Title: Proteome of Lentibacter algarum HYO3 grown in dinoflagellate bloom seawater

Lentibacter algarum is a marine alphaproteobacterium of the Roseobacter clade with a streamlined genome. This strain was isolated from a coastal bloom of the dinoflagellate Akashiwo sanguinea. The cells were grown in filtered, sterilised seawater collected during the bloom, so bloom-derived dissolved organic matter was their organic substrate. Whole-cell protein was analysed from cultures harvested in mid-exponential and late stationary phase, and the two phases are combined here.

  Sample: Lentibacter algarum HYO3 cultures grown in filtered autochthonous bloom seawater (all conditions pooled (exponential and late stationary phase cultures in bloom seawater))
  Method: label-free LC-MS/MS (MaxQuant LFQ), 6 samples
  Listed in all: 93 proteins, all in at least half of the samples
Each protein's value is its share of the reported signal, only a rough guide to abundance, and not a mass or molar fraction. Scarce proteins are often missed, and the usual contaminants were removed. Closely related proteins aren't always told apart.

rank	gene	name	matched_species	share (%)	seen_in
1	groEL	Chaperonin GroEL	Ruegeria pomeroyi	26	6/6
2	rplL	50S ribosomal protein L7/L12	Litoreibacter arenae	17	6/6
3	tuf1	Elongation factor Tu	Cereibacter sphaeroides	4.7	6/6
4	rplN	50S ribosomal protein L14	Oceanicola granulosus	2.7	6/6
5	atpD	ATP synthase subunit beta	Oceaniovalibus guishaninsula	2.7	6/6
6	rpsD	30S ribosomal protein S4	Jannaschia donghaensis	2.4	6/6
7	AB838_21380	DNA polymerase III subunit beta	Leisingera methylohalidivorans	2.3	6/6
8	ndk	Nucleoside diphosphate kinase	Cognatiyoonia sediminum	2.2	6/6
9	MCRY_11035	O-acetylhomoserine aminocarboxypropyltransferase	Marivita geojedonensis	2	6/6
10	rpoB	DNA-directed RNA polymerase subunit beta	Thalassovita taeanensis	1.9	6/6
11	atpA	ATP synthase subunit alpha	Rhodobacteraceae bacterium	1.7	6/6
12	A8B82_08235	Peptide ABC transporter	Shimia thalassica	1.6	6/6
13	rpsT	30S ribosomal protein S20	Leisingera sp. ANG-Vp	1.5	6/6
14	TM1040_3628	Alanine dehydrogenase	Tritonibacter mobilis	1.5	6/6
15	atpG	ATP synthase gamma chain	Dinoroseobacter shibae	1.3	6/6
16	gmd	GDP-mannose 4,6-dehydratase	Roseibium suaedae	1.2	6/6
17	sdhA	Succinate dehydrogenase flavoprotein subunit	Roseovarius litorisediminis	1.1	6/6
18	rplB	50S ribosomal protein L2	Pacificibacter marinus	1.1	6/6
19	fusA	Elongation factor G	Marivita geojedonensis	1.1	6/6
20	rpsL	Small ribosomal subunit protein uS12	Roseobacter denitrificans	1.1	6/6
21	lon_2	Lon protease	Falsiruegeria litorea	1	6/6
22	rpsA	30S ribosomal protein S1	Pseudosulfitobacter pseudonitzschiae	1	6/6
23	OG2516_10631	DNA-binding protein HU	Oceanicola granulosus	0.91	6/6
24	ATO9_08225	Aldolase	Pseudooceanicola atlanticus	0.86	6/6
25	sucC	Succinate--CoA ligase	Roseovarius nubinhibens	0.85	6/6
26	ISM_01455	Electron transfer flavoprotein, alpha subunit	Roseovarius nubinhibens	0.84	6/6
27	rplI	Large ribosomal subunit protein bL9	Roseobacter denitrificans	0.79	6/6
28	dnaK	Chaperone protein DnaK	Actibacterium mucosum	0.79	6/6
29	rplF	50S ribosomal protein L6	Vannielia litorea	0.79	6/6
30	rpoC	DNA-directed RNA polymerase subunit beta	Oceanicola granulosus	0.74	6/6
31	sucA	2-oxoglutarate dehydrogenase	Falsiruegeria litorea	0.73	6/6
32	SAMN04488138_101158	Phasin protein	Celeribacter halophilus	0.7	6/6
33	AVO44_09670	Peptide ABC transporter substrate-binding protein	Ruegeria profundi	0.66	6/6
34	RCA23_c17600	Pterin domain containing enzyme	Cognatiyoonia sediminum	0.65	6/6
35	dnaK_1	Chaperone protein DnaK	Primorskyibacter flagellatus	0.64	6/6
36	rpsB	30S ribosomal protein S2	Lutimaribacter pacificus	0.59	6/6
37	pccA	Propionyl-CoA carboxylase alpha chain	Ruegeria pomeroyi	0.48	6/6
38	sufC	SufC protein	Ruegeria pomeroyi	0.47	6/6
39	purB	Adenylosuccinate lyase	Nereida ignava	0.45	6/6
40	BWR18_05895	DUF2852 domain-containing protein	Tateyamaria omphalii	0.43	6/6
41	htpG	Chaperone protein HtpG	Planktotalea frisia	0.41	6/6
42	A9D60_05230	Spermidine/putrescine ABC transporter substrate-binding protein	Leisingera aquaemixtae	0.41	6/6
43	nusA	Transcription termination/antitermination protein NusA	Roseovarius aestuarii	0.38	6/6
44	ISM_01450	Electron transfer flavoprotein, beta subunit	Roseovarius nubinhibens	0.36	6/6
45	recA	Protein RecA	Ruegeria pomeroyi	0.36	6/6
46	RGUI_1871	Aerobic cobaltochelatase CobS subunit	Celeribacter baekdonensis	0.32	6/6
47	A3731_40105	Sulfoacetaldehyde acetyltransferase	Candidatus Rhodobacter oscarellae	0.31	6/6
48	atpD2	ATP synthase subunit beta 2	Dinoroseobacter shibae	0.29	6/6
49	SAMN05216236_101250	Dimethylglycine dehydrogenase	Sedimentitalea nanhaiensis	0.28	6/6
50	cfiB	Pyruvate carboxylase	Roseovarius halotolerans	0.28	6/6
51	pdhA	Pyruvate dehydrogenase E1 component subunit alpha	Rhodovulum sulfidophilum	0.27	6/6
52	leuA	2-isopropylmalate synthase	Shimia thalassica	0.27	6/6
53	rplM	Large ribosomal subunit protein uL13	Dinoroseobacter shibae	0.24	6/6
54	SAMN05443551_1485	Glutaryl-CoA dehydrogenase	Marivita hallyeonensis	0.23	6/6
55	rpmF	50S ribosomal protein L32	Roseovarius indicus	0.22	6/6
56	IV89_02235	Carbon monoxide dehydrogenase	Pseudooctadecabacter jejudonensis	0.22	6/6
57	rpoA	DNA-directed RNA polymerase subunit alpha	Roseobacter litoralis	0.19	6/6
58	rpsH	Small ribosomal subunit protein uS8	Roseobacter denitrificans	0.19	4/6
59	SAMN05444003_2100	Glutamate synthase (NADPH) large subunit	Cognatiyoonia sediminum	0.17	6/6
60	SAMN05444358_101671	Vitamin B12-dependent ribonucleotide reductase	Ruegeria halocynthiae	0.17	6/6
61	rpsG	30S ribosomal protein S7	Roseivivax isoporae	0.16	5/6
62	rpoD	RNA polymerase sigma factor RpoD	Roseobacter litoralis	0.15	6/6
63	THS5294_01918	TRAP transporter solute receptor, TAXI family	Thalassobacter stenotrophicus	0.15	6/6
64	gyrA	DNA gyrase subunit A	Rhodobacter aestuarii	0.14	4/6
65	groL	60 kDa chaperonin	Jannaschia rubra	0.13	6/6
66	BM558_13095	ABC transporter ATP-binding protein	Shimia marina	0.13	6/6
67	clpB	Chaperone protein ClpB	Octadecabacter antarcticus	0.12	6/6
68	pheS	Phenylalanine--tRNA ligase alpha subunit	Roseobacter litoralis	0.12	6/6
69	tig	Trigger factor	Cognatiyoonia sediminum	0.11	6/6
70	purL	Phosphoribosylformylglycinamidine synthase subunit PurL	Marivita geojedonensis	0.11	6/6
71	ilvC	Ketol-acid reductoisomerase (NADP(+))	Leisingera methylohalidivorans	0.1	5/6
72	gyrB_1	DNA topoisomerase 4 subunit B	Roseovarius gaetbuli	0.094	6/6
73	thalar_01821	Citrate synthase	Litoreibacter arenae	0.094	6/6
74	tsf	Elongation factor Ts	Roseovarius nubinhibens	0.084	6/6
75	SAMN05444000_10938	Taurine-pyruvate aminotransferase	Shimia gijangensis	0.083	6/6
76	argG	Argininosuccinate synthase	Planktotalea frisia	0.081	5/6
77	guaA	GMP synthase [glutamine-hydrolyzing]	Cereibacter sphaeroides	0.079	6/6
78	ileS	Isoleucine--tRNA ligase	Ruegeria pomeroyi	0.078	4/6
79	trpE	Anthranilate synthase component 1	Cereibacter sphaeroides	0.077	6/6
80	hutU	Urocanate hydratase	Shimia thalassica	0.067	5/6
81	AVO45_05220	Succinyl-CoA--3-ketoacid-CoA transferase	Ruegeria marisrubri	0.063	6/6
82	rpmD	Large ribosomal subunit protein uL30	Jannaschia sp.	0.062	4/6
83	ilvD	Dihydroxy-acid dehydratase	Ruegeria intermedia	0.062	6/6
84	PM02_12805	Peptidoglycan-binding protein LysM	Sulfitobacter mediterraneus	0.061	6/6
85	potA	Spermidine/putrescine import ATP-binding protein PotA	Phaeobacter porticola	0.06	6/6
86	SAMN05444000_12064	Methylmalonyl-CoA epimerase /ethylmalonyl-CoA epimerase	Shimia gijangensis	0.043	5/6
87	OA50_05082	Transporter	Mameliella alba	0.041	6/6
88	phoU	Phosphate-specific transport system accessory protein PhoU	Rhodobacteraceae bacterium	0.036	5/6
89	gap	Glyceraldehyde-3-phosphate dehydrogenase, type I	Leisingera methylohalidivorans	0.035	6/6
90	thalar_00514	Acyl-CoA dehydrogenase	Litoreibacter arenae	0.021	6/6
91	proS	Proline--tRNA ligase	Celeribacter halophilus	0.02	5/6
92	sat	Adenylyl-sulfate kinase	Roseobacter denitrificans	0.019	6/6
93	TG4357_02148	Uncharacterized protein	Thalassovita gelatinovora	0.019	5/6

Chaperonin GroEL, elongation factor Tu, ATP synthase subunits and many ribosomal proteins lead the list, as expected for a growing bacterium. Several other proteins point to the use of organic nitrogen and sulfur from the bloom: a peptide ABC transporter and substrate-binding proteins of peptide and spermidine/putrescine ABC transporters, a TRAP solute receptor, alanine dehydrogenase, dimethylglycine dehydrogenase, taurine-pyruvate aminotransferase and sulfoacetaldehyde acetyltransferase. Values are each protein's share of the summed intensity of the listed proteins, not absolute amounts. Many protein names come from homologues in related Roseobacter-clade genomes rather than from this strain's own annotation.